Title: XP_020950938.1 alpha-enolase isoform X1, Sus scrofa

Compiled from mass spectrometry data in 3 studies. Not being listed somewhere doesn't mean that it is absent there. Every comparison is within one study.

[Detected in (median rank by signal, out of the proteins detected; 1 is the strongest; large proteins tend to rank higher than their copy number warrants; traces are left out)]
skeletal muscle  rank 58 of 1800 (2 studies, 47 to 70)
triceps brachii muscle  rank 53 of 950 (1 study)
biceps femoris muscle  rank 53 of 910 (1 study)
heart  rank 78 of 1700 (1 study)
maxillary alveolar bone  rank 52 of 430 (1 study)
mandibular alveolar bone  rank 61 of 400 (1 study)